Title: Liver polar metabolite profile of chow-fed male C57BL/6 mice by negative-mode HILIC

Livers from male C57BL/6 mice kept on standard chow for four months, with 0.2% DMSO in the drinking water for the last two, were collected after an overnight fast. Methanol–water extracts were analysed by hydrophilic-interaction LC-QTOF in negative ion mode. This mode favours acidic compounds such as organic acids, sugar phosphates and nucleotides.

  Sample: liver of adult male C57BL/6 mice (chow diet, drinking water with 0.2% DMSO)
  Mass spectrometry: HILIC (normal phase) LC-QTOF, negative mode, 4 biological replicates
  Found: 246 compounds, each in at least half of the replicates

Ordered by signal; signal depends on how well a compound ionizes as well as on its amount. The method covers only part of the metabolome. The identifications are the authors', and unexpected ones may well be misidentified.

Sulfuric acid; UDP-Glucose; AMP; Citric acid; Lactic acid; UDP-galactose; UDP-glucuronic acid; Gluconic acid; N-Acetylglutamic acid; Malic acid; Uric acid; Leucine.
Galacturonic acid; Glycerol 3-phosphate; Glycerophosphoinositol 3-phosphate; Myo-inositol methyl phosphate; Cyclic AMP; Phenylalanine; Glucuronic acid; 3-Hydroxybutyric acid; UMP; myo-Inositol; Valine; N-Acetylneuraminic acid.
IMP; Glyceraldehyde 3-phosphate; Ribose 5-phosphate; Succinic acid; FAD; Pyruvic acid; 2-Aminoadipic acid; Xanthosine; 2-Pyridylacetic acid; Homocitric acid; O-Succinylhomoserine; Dehydroascorbic acid.
Ophthalmic acid; Purine; Rhamnose; Isonicotinylglycine; PAF C-20:4; PC 35:4; S-Adenosylhomocysteine; PE 36:4; Pyrophosphate; Methionine; CoA; PI 38:4.
3-Phosphoglyceric acid; PI 32:1; 2-Phosphoglyceric acid; IDP; Hydroxyisobutyric acid; Glucose; Cyclic ADP-ribose; Galactose; 2-Oxoglutaric acid; Adenylosuccinic acid; Hypoxanthine; Nitrotyrosine.
Erythrose 4-phosphate; Allantoin; Glycolic acid; 4-Hydroxyphenylglycine; Fumaric acid; Glycerophosphocholine; ATP; 2',3'-Cyclic AMP; Maleic acid; S-Formylglutathione; Glutamic acid methyl ester; Adenosine 3',5'-bisphosphate.
3'-Sialyllactose; 2-Hydroxyglutaric acid; Sedoheptulose 7-phosphate; Glucuronolactone; Succinic semialdehyde; N-Acetylasparagine; Glucaric acid; dCDP; Succinyladenosine; Ribulose 5-phosphate; 5-Hydroxymethyluracil; 3,4-Dihydroxymandelic acid.
N-Methylalanine; Sorbitol; Sucrose; Raffinose; trans-4-Hydroxyproline; Hydroxypyruvic acid; Lactose; UDP; 3-Carboxyglutaric acid; Cysteamine persulfide; Threonine; Methyl beta-D-galactoside.
Gluconolactone; Cysteine-glutathione disulfide; Inositol cyclic phosphate; 3-Hydroxyanthranilic acid; Saccharopine; Deoxyadenosine; 6-Phosphogluconic acid; N-Acetylglycine; Ursodeoxycholic acid 3-sulfate; dCTP; CAIR; 2-Oxoadipic acid.
Thiamine pyrophosphate; Dimethylglycine; Homoserine; 3-Dehydroshikimic acid; Betaine; SM 18:1;O2/16:0; Lipoic acid; Isocitric acid; cis-Aconitic acid; Glycine; Deoxyguanosine; XMP.
Glucosamine 6-sulfate; Adenosine; Erythrose; Mevalonic acid; N-Carbamoylaspartic acid; Maleimide; Glutamyl-taurine; Fructose 6-phosphate; Methylglutaric acid; N-Acetylglucosamine; Quinolinic acid; Citrulline.
PS 16:0; 3-Hydroxy-3-methylglutaric acid; GDP; 2-Aminoisobutyric acid; ITP; 6-Methylthiopurine; Diacetyl; Fructose; N-Acetylglucosamine 1-phosphate; Citramalic acid; Estradiol 3-sulfate; Glycogen.
Succinic anhydride; dTTP; Fructose 1-phosphate; delta-Valerolactone; 1-Pyrroline-2-carboxylic acid; dTMP; Pipecolic acid; Glycochenodeoxycholic acid 3-sulfate; N-Methylglutamic acid; Citraconic acid; CMPF; Carnosine.
Ribose; dTDP-glucose; Methyladenosine; Glucose 6-phosphate; Oxalic acid; 2-Hydroxybutyric acid; Decanoyl-CoA; Deoxyribose; Ethylmalonic acid; Suberic acid; Stachyose; dUTP.
2-Methylcitric acid; Benzoic acid; PC 38:6; 4-Hydroxy-2-oxoglutaric acid; UTP; O-Acetylserine; Estrone sulfate; Uracil; Hypotaurine; Oxaloacetic acid; N-Acetyl-beta-glucosaminylamine; Lumichrome.
Orotidine 5'-monophosphate; 3-Methylcrotonyl-CoA; S-Lactoylglutathione; 3-Sulfinoalanine; 5-Hydroxytryptophan; CDP-glucose; N-Acetyllysine; Arabinose; Methylglyoxal; Dihydrobiopterin; Imidazoleacetic acid; Butyric acid.
Orthanilic acid; LPE 18:3; FMN; dTDP-galactose; 2-Aminobutyric acid; 1-Pyrroline-5-carboxylic acid; S-Methylcysteine; Cysteic acid; LPC 20:1; Glucosamine; dATP; 3-Hydroxytetradecanoyl-CoA.
5'-Deoxyadenosine; SAICAR; Carbamoyl phosphate: found in 3 of 4; AICAR; 5-Methylcytidine: found in 3 of 4; 2',3'-Cyclic CMP; Pyridoxal 5'-phosphate; Malondialdehyde; Argininosuccinic acid; 10-Formyldihydrofolic acid; N6-Methyllysine; Fructose 2,6-bisphosphate.
Methyl vanillic acid; Lys-Tyr-Lys; Norepinephrine sulfate; Coenzyme M; Phenylpyruvic acid; 5-Acetylamino-6-amino-3-methyluracil; Octulose 8-phosphate; SM 18:1;O2/18:1; Cyclic GMP-AMP; 5-Formyldihydrofolic acid; dCMP; Tetrahydrocortisone.
Succinyl-CoA; Pyrrole-2-carboxylic acid; Dihydroxyacetone phosphate; Oleic acid; 8-iso-PGF2alpha; S-Sulfocysteine; Thymine; N-Formylmethionine; PS 32:1; Isobutyryl-CoA; Acetoacetyl-CoA; Quinoline.
12-HEPE; Estradiol; Isovaleraldehyde; FA 24:6; 6-Methyltetrahydropterin; MG 18:1.

Nucleotide sugars are prominent, including UDP-glucose, UDP-galactose and UDP-glucuronic acid, which the liver uses for glycogen synthesis and glucuronidation. Citrate, lactate and malate from central carbon metabolism are also near the top.